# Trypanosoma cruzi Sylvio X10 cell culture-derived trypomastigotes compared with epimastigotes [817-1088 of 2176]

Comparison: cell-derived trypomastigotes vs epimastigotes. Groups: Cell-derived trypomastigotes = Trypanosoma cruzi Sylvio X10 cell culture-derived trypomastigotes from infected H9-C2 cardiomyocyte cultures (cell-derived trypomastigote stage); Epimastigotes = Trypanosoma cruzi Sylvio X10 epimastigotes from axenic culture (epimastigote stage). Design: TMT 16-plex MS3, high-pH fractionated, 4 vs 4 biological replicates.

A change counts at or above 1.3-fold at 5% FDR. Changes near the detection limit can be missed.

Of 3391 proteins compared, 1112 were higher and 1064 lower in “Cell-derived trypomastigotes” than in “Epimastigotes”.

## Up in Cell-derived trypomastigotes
TCDM_05949 (Dynein regulatory complex protein 1/2 N-terminal domain-containing protein): 2.8×; Tc00.1047053507023.80 (Uncharacterized protein): 2.8×; C4B63_2g816 (Uncharacterized protein): 2.7×; TCDM_03810 (Leucine-rich repeat protein): 2.7×; C4B63_14g17 (Putative small G-protein): 2.7×; C4B63_133g41 (Putative dynein heavy chain): 2.7×; C4B63_81g106 (Chaperonin HSP60, mitochondrial): 2.7×; C4B63_192g14 (OCRE domain-containing protein): 2.7×; C4B63_33g380 (Mucin-associated surface protein (MASP)): 2.7×; C4B63_212g24 (EF-hand domain-containing protein): 2.7×; C3747_24g308 (Kinesin motor domain-containing protein): 2.7×; C4B63_4g320 (Uncharacterized protein): 2.7×; C4B63_4g64 (ADP/ATP translocase): 2.7×; C4B63_2g569 (BAR domain-containing protein): 2.7×; TCDM_14147 (SKP1 component dimerisation domain-containing protein): 2.7×.
TCDM_06728 (J domain-containing protein): 2.7×; C4B63_18g232 (Glyceraldehyde-3-phosphate dehydrogenase): 2.7×; C4B63_24g176 (End-binding protein 1): 2.7×; C4B63_18g1141c (Paraflagellar rod component): 2.7×; TCDM_04711 (Uncharacterized protein): 2.7×; C4B63_4g354 (Putative synaptotagmin): 2.7×; TCDM_01736 (NadR/Ttd14 AAA domain-containing protein): 2.7×; TCDM_06527 (Rab GDP dissociation inhibitor): 2.7×; KATNA1 (Katanin p60 ATPase-containing subunit A1): 2.7×; C3747_322g12 (B30.2/SPRY domain-containing protein): 2.7×; C4B63_19g186 (TATA-binding protein interacting (TIP20) domain-containing protein): 2.7×; C3747_121g20 (Putative heat shock protein Hsp20): 2.7×; C3747_20g38 (Tetratricopeptide repeat protein 29): 2.7×; C4B63_7g203 (Putative antigenic protein): 2.7×; C4B63_22g51 (Cytidyltransferase-like domain-containing protein): 2.7×.
TCDM_08622 (Abnormal spindle-like microcephaly-associated protein ASH domain-containing protein): 2.7×; C3747_249g4 (Uncharacterized protein): 2.6×; ECC02_002376 (TATA-binding protein interacting (TIP20) domain-containing protein): 2.6×; MOQ_000118 (Basal body component, putative): 2.6×; C4B63_42g200 (Putative bystin): 2.6×; MOQ_009355 (Uncharacterized protein): 2.6×; C4B63_28g114 (Triosephosphate isomerase): 2.6×; Tc00.1047053506475.40 (MORN repeat-containing protein): 2.6×; C4B63_2g294 (peptidylprolyl isomerase): 2.6×; C4B63_39g359 (Uncharacterized protein): 2.6×; C4B63_43g1033c (Uncharacterized protein): 2.6×; TCDM_13853 (Signal peptidase complex catalytic subunit SEC11): 2.6×; TCDM_00247 (Dynamin): 2.6×; C4B63_19g135 (Ubiquitin carboxyl-terminal hydrolase): 2.6×; C4B63_48g166 (Uncharacterized protein): 2.6×.
Tc00.1047053510339.74 (Mitochondrial carrier protein, putative): 2.6×; TCDM_07033 (MSP domain-containing protein): 2.6×; C3747_187g137c (Uncharacterized protein): 2.6×; C4B63_112g84c (Histone H2B): 2.6×; C4B63_22g312 (Phosphoglycerate kinase): 2.6×; TCDM_02632 (MORN repeat-containing protein 5): 2.6×; C4B63_391g13 (Putative Ubiquitin-like modifier-activating enzyme ATG7): 2.6×; C4B63_63g58 (NUC153 domain-containing protein): 2.6×; TCDM_09119 (GDP-L-fucose synthase): 2.6×; TCDM_06936 (Protein kinase): 2.6×; Tc00.1047053509563.30 (Dynein assembly factor with WD repeat domains 1): 2.5×; TCDM_07220 (Cytoskeleton associated protein): 2.5×; TCDM_00902 (Clathrin coat assembly protein): 2.5×; ECC02_001200 (Leishmanolysin-like peptidase): 2.5×; C3747_1g1744c (c-Myc-binding protein): 2.5×.
C4B63_233g19 (Ribosomal protein L15): 2.5×; TCDM_04832 (Cilia- and flagella-associated protein 300): 2.5×; C4B63_41g277 (Putative trans-sialidase, Group II): 2.5×; C4B63_54g69 (Aspartate aminotransferase): 2.5×; C3747_44g149 (Ancestral coatomer element 1 Sec16/Sec31 domain-containing protein): 2.5×; Tc00.1047053508257.150 (Small nuclear ribonucleoprotein Sm D3): 2.5×; C4B63_46g86 (DUF155 domain-containing protein): 2.5×; TCDM_01548 (Aminopeptidase): 2.5×; C4B63_23g226 (Right handed beta helix domain-containing protein): 2.5×; TCDM_00555 (IQ calmodulin-binding protein): 2.5×; Tc00.1047053506797.110 (Uncharacterized protein): 2.5×; TCDM_01935 (Cysteine dioxygenase): 2.5×; C3747_25g16 (Alpha-1,3/1,6-mannosyltransferase ALG2): 2.5×; C4B63_48g114 (MORN repeat-containing protein): 2.5×; Tc00.1047053508461.500 (Large ribosomal subunit protein uL15): 2.5×.
C4B63_31g85 (Superoxide dismutase): 2.5×; Tc00.1047053510431.20 (Uncharacterized protein): 2.5×; C4B63_248g14 (Glucose-6-phosphate isomerase): 2.5×; ECC02_005312 (60S ribosomal protein L10): 2.5×; Q8MZQ5 (Gp72 protein): 2.5×; C4B63_21g35 (Putative Ras-related protein RabX1): 2.5×; TCDM_05477 (Adenylate kinase): 2.5×; C4B63_3g1120 (ARMET C-terminal domain-containing protein): 2.5×; TCDM_01225 (Dolichol-phosphate mannosyltransferase subunit 1): 2.5×; TCDM_09452 (Glucosidase II subunit alpha): 2.4×; TCDM_04102 (AAA+ ATPase domain-containing protein): 2.4×; C4B63_32g213 (Uncharacterized protein): 2.4×; TCDM_02029 (Repressor activator protein 1): 2.4×; Tc00.1047053509911.90 (Peptidase, putative): 2.4×; C4B63_150g39 (Putative transportin2-like protein): 2.4×.
TCDM_08833 (ODAD1 central coiled coil region domain-containing protein): 2.4×; C4B63_206g123c (Uncharacterized protein): 2.4×; C4B63_212g15 (PDZ domain-containing protein): 2.4×; C3747_24g19 (tRNA-dihydrouridine(47) synthase): 2.4×; C4B63_26g227 (Putative actin-like protein): 2.4×; C4B63_31g54 (Putative vesicle-associated membrane protein): 2.4×; C4B63_84g160c (Putative paraflagellar rod component): 2.4×; TCDM_02614 (Mu-adaptin 1): 2.4×; Tc00.1047053506869.60 (Protein kinase, putative): 2.4×; C4B63_2g305 (Uncharacterized protein): 2.4×; C4B63_21g284 (Hemagluttinin family protein): 2.4×; TCDM_01809 (Choline/carnitine acyltransferase domain-containing protein): 2.4×; C4B63_249g22 (Putative dihydrolipoamide dehydrogenase): 2.4×; C3747_10g482 (Uncharacterized protein): 2.4×; TCDM_03509 (isoleucine--tRNA ligase): 2.4×.
Tc00.1047053505843.24 (Succinate dehydrogenase, putative): 2.4×; TCDM_13772 (Uncharacterized protein): 2.4×; TCDM_05710 (Uncharacterized protein): 2.4×; C4B63_39g344 (Putative 14-3-3 protein 1): 2.4×; TCDM_06634 (Dynein heavy chain): 2.4×; C3747_252g24 (Uncharacterized protein): 2.4×; C4B63_18g230 (Uncharacterized protein): 2.4×; Tcc2i18.5 (Putative 40S ribosomal protein S15): 2.4×; TCDM_07270 (Leucine-rich repeat protein): 2.4×; C4B63_111g39 (non-specific serine/threonine protein kinase): 2.3×; TCDM_03439 (Uncharacterized protein): 2.3×; C4B63_83g76 (Putative Isoprenylcysteine alpha-carbonyl methylesterase): 2.3×; Tc00.1047053506821.100 (Nudix hydrolase domain-containing protein): 2.3×; TCDM_07856 (Dynein heavy chain): 2.3×; C3747_111g160 (LIM zinc-binding domain-containing protein): 2.3×.
TCDM_07637 (Carbohydrate-binding/sugar hydrolysis domain-containing protein): 2.3×; TCDM_07968 (Calcium motive P-type ATPase): 2.3×; C4B63_133g46 (Malate dehydrogenase): 2.3×; MOQ_006546 (Enkurin domain-containing protein): 2.3×; TCDM_08209 (Uncharacterized protein): 2.3×; TCDM_04149 (Protein dpy-30): 2.3×; C3747_109g159 (PUM-HD domain-containing protein): 2.3×; Tc00.1047053511277.340 (Uncharacterized protein): 2.3×; Tc00.1047053511751.22 (Ubiquitin-like domain-containing protein): 2.3×; TCDM_06177 (Translation initiation factor beta propellor-like domain-containing protein): 2.3×; C4B63_2g767 (EF-hand domain-containing protein): 2.3×; C3747_147g87 (Conserved oligomeric Golgi complex subunit 8): 2.3×; Tc00.1047053506201.70 (Serine/threonine-protein phosphatase): 2.3×; C4B63_56g151 (Uncharacterized protein): 2.3×; C4B63_21g264 (Protein transport protein SEC23): 2.3×.
TCDM_04753 (Uncharacterized protein): 2.3×.

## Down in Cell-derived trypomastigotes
C4B63_38g320c (CHCH domain-containing protein): 2.3×; C4B63_21g56 (Putative nucleoside phosphorylase): 2.3×; Tc00.1047053511385.100 (Uncharacterized protein): 2.3×; C4B63_47g111 (Multifunctional fusion protein): 2.3×; MOQ_002274 (Crooked neck): 2.3×; C3747_19g192 (Putative mitochondrial RNA binding complex 1 subunit): 2.3×; C3747_89g172 (Importin subunit alpha): 2.3×; C3747_76g227 (Large ribosomal subunit protein bL20c): 2.3×; C4B63_32g32 (Uncharacterized protein): 2.3×; MOQ_004735 (Kinesin, putative): 2.3×.
C4B63_605g4 (Putative retrotransposon hot spot (RHS) protein): 2.3×; C3747_73g19 (Putative RNA editing complex protein MP18): 2.3×; C4B63_4g515 (Uncharacterized protein): 2.3×; ECC02_002331 (EF-hand domain-containing protein): 2.3×; C4B63_93g62 (Pentacotripeptide-repeat region of PRORP domain-containing protein): 2.3×; TCDM_00679 (AB hydrolase-1 domain-containing protein): 2.3×; Tc00.1047053504105.20 (Eukaryotic translation initiation factor 5, putative): 2.3×; ECC02_006638 (40S ribosomal protein S7): 2.3×; Tc00.1047053509129.10 (Mitochondrial outer membrane protein porin): 2.3×; C4B63_7g422 (Dihydropteridine reductase): 2.3×.
TCDM_06623 (Flap endonuclease 1): 2.3×; TCDM_02151 (Chaperonin HSP60/CNP60): 2.3×; C4B63_30g231 (Bifunctional dihydrofolate reductase-thymidylate synthase): 2.3×; C4B63_22g292 (Putative deoxyhypusine synthase): 2.3×; C4B63_12g24 (ferroxidase): 2.3×; TCDM_01290 (60S ribosomal export protein NMD3): 2.3×; C3747_243g33 (Putative cytochrome c oxidase subunit VI): 2.3×; C3747_29g243 (Putative Alpha/beta hydrolase family): 2.3×; Tc00.1047053503697.70 (Uncharacterized protein): 2.3×; C4B63_105g68 (Putative retrotransposon hot spot (RHS) protein): 2.3×.
TCDM_02525 (Pyrroline-5-carboxylate reductase): 2.2×; TCDM_05149 (Transmembrane protein): 2.2×; TCDM_03536 (L-2-hydroxyglutarate dehydrogenase, mitochondrial): 2.2×; Tc00.1047053507547.40 (Enoyl-CoA hydratase/Enoyl-CoA isomerase/3-hydroxyacyl-CoA dehydrogenase, putative): 2.2×; TCDM_06504 (Flagellar attachment zone protein 1 conserved domain-containing protein): 2.2×; C4B63_19g114 (COP9 signalosome complex subunit 7): 2.2×; C4B63_73g70 (Putative retrotransposon hot spot (RHS) protein): 2.2×; ECC02_001271 (Fumarylacetoacetase-like C-terminal domain-containing protein): 2.2×; TCDM_08436 (Peroxisome targeting signal 1 receptor): 2.2×; C4B63_13g261 (Uncharacterized protein): 2.2×.
C4B63_338g16 (Putative cell cycle sequence binding phosphoprotein (RBP33)): 2.2×; C4B63_48g31 (Uncharacterized protein): 2.2×; TCDM_04319 (Uncharacterized protein): 2.2×; Tc00.1047053510911.50 (Glycine cleavage system P protein): 2.2×; TCDM_01468 (pyridoxal kinase): 2.2×; Tc00.1047053509733.100 (Translation elongation factor 1-beta, putative): 2.2×; Tc00.1047053510355.269 (Cytochrome b5, putative): 2.2×; TCDM_01832 (Deoxyuridine triphosphatase): 2.2×; C4B63_35g99 (Flagellar calcium-binding 24 kDa protein): 2.2×; C3747_41g1242c (Prefoldin subunit): 2.2×.
TCDM_07301 (LysM domain-containing protein): 2.2×; C4B63_95g16 (Uncharacterized protein): 2.2×; Tc00.1047053509109.120 (Protein tyrosine phosphatase, putative): 2.2×; C4B63_63g10 (Elks delta-like protein): 2.2×; C4B63_5g352 (Present in the outer mitochondrial membrane proteome 10): 2.2×; C4B63_12g196 (Uncharacterized protein): 2.2×; C4B63_128g49 (RNA helicase): 2.2×; Tc00.1047053511583.40 (Tricarboxylate carrier, putative): 2.2×; ECC02_009756 (Long-chain-fatty-acid-CoA ligase protein): 2.2×; C4B63_58g145 (Putative R27-2 protein): 2.2×.
TCDM_02993 (C3H1-type domain-containing protein): 2.2×; TCDM_03848 (Uncharacterized protein): 2.1×; TCDM_00629 (Pumilio): 2.1×; C4B63_41g81 (DUF866 domain-containing protein): 2.1×; C4B63_31g109 (Putative ribose-phosphate pyrophosphokinase): 2.1×; C4B63_2g33 (FCP1 homology domain-containing protein): 2.1×; Tc00.1047053510579.70 (Nascent polypeptide associated complex subunit, putative): 2.1×; C4B63_72g80 (Putative cAMP-specific phosphodiesterase): 2.1×; C3747_37g173 (Putative ATP-dependent RNA helicase): 2.1×; Tc00.1047053506739.50 (Heat shock protein HslVU, ATPase subunit HslU, putative): 2.1×.
C4B63_30g130 (Mitochondrial RNA binding complex 1 subunit): 2.1×; TCDM_14188 (COX assembly mitochondrial protein): 2.1×; TCDM_00053 (Uncharacterized protein): 2.1×; C4B63_19g83 (Regulatory-associated protein of TOR1): 2.1×; C3747_10g436 (Putative mitochondrial RNA binding protein): 2.1×; C4B63_17g95 (Vacuolar protein sorting-associated protein 29): 2.1×; C4B63_18g204 (3-hydroxy-3-methylglutaryl coenzyme A reductase): 2.1×; MOQ_005889 (Uncharacterized protein): 2.1×; TCDM_00165 (Peroxin 19): 2.1×; TCDM_05706 (BRCT domain-containing protein): 2.1×.
Tc00.1047053511815.40 (Guide RNA associated protein, GAP2): 2.1×; C4B63_4g473 (CYTH domain-containing protein): 2.1×; TCDM_03072 (Uncharacterized protein): 2.1×; C4B63_116g4 (Plasma membrane ATPase): 2.1×; Tc00.1047053506739.40 (Uncharacterized protein): 2.1×; C3747_139g58 (Putative malonyl-CoA decarboxylase, mitochondrial): 2.1×; Tc00.1047053507129.10 (Actin 2, putative): 2.1×; C3747_2g629 (Uncharacterized protein): 2.1×; C3747_6g225 (Uncharacterized protein): 2.1×; C3747_101g163 (Putative kinesin-like protein): 2.1×.
C4B63_6g532 (Saccharopine dehydrogenase NADP binding domain-containing protein): 2.1×; TCDM_04469 (Phosphoglycerate kinase): 2.1×; Tc00.1047053506661.140 (Potassium channel domain-containing protein): 2.1×; TCDM_06738 (Regulatory subunit of protein kinase a-like protein): 2.1×; C4B63_54g78 (Uncharacterized protein): 2.1×; TCDM_04168 (RING-type E3 ubiquitin transferase): 2.1×; TCDM_05158 (Uncharacterized protein): 2.1×; Tc00.1047053508689.20 (RRM domain-containing protein): 2.1×; C4B63_2g799 (tRNA wybutosine-synthesizing protein 4): 2.1×; C3747_133g203c (Putative calpain-like cysteine peptidase): 2.1×.
C3747_1g407 (Present in the outer mitochondrial membrane proteome 13): 2.1×; ATOM69 (ATOM69 protein): 2.1×; C4B63_4g560 (Putative cation transporter): 2.1×; C4B63_42g187 (Uncharacterized protein): 2.1×; TCDM_14088 (Uncharacterized protein): 2×; C3747_33g77 (Sucrase/ferredoxin-like family protein): 2×; C4B63_184g39 (Putative heat shock protein DNAJ): 2×; C4B63_52g35 (RNA uridylyltransferase): 2×; C4B63_34g313 (Putative casein kinase II, alpha chain): 2×; TCDM_01579 (Uncharacterized protein): 2×.
C4B63_76g56 (tRNA-binding domain-containing protein): 2×; C3747_92g78 (Uncharacterized protein): 2×; TCDM_00682 (Sister chromatid cohesion protein): 2×; TCDM_10529 (3,2-trans-enoyl-CoA isomerase): 2×; C3747_359g8 (Putative syntaxin): 2×; C3747_10g228 (Zinc finger, MYND-type containing 10): 2×; TCDM_07866 (Cilia- and flagella-associated protein 157): 2×; Tc00.1047053509151.70 (Uncharacterized protein): 2×; Tc00.1047053507521.30 (Multifunctional methyltransferase subunit TRM112): 2×; LSM8 (U6 snRNA-associated Sm-like protein LSm8): 2×.
C3747_146g100 (cytochrome-b5 reductase): 2×; C4B63_12g192 (Uncharacterized protein): 2×; C4B63_175g16 (Pre-mRNA-processing factor 19): 2×; Tc00.1047053511277.240 (V-type proton ATPase subunit C): 2×; C3747_10g6 (Putative receptor for activated C kinase 1): 2×; C3747_181g50 (Putative GTP-binding protein): 2×; C3747_36g159 (Putative prefoldin subunit): 2×; C4B63_2g383 (Putative RNA editing complex protein MP46): 2×; ECC02_006348 (CobW/HypB/UreG nucleotide-binding domain-containing protein): 2×; Tc00.1047053511911.110 (ATP-dependent RNA helicase): 2×.
TCDM_08011 (acireductone dioxygenase (Fe(2+)-requiring)): 2×; C4B63_227g5 (Transmembrane protein): 2×; C4B63_28g171 (Putative RNA-binding protein 38): 2×; TCDM_00967 (Cytochrome c oxidase assembly factor): 2×; ECC02_000358 (Zinc finger CCCH domain-containing protein 47): 2×; C4B63_78g39 (Putative RNA-editing complex protein): 2×.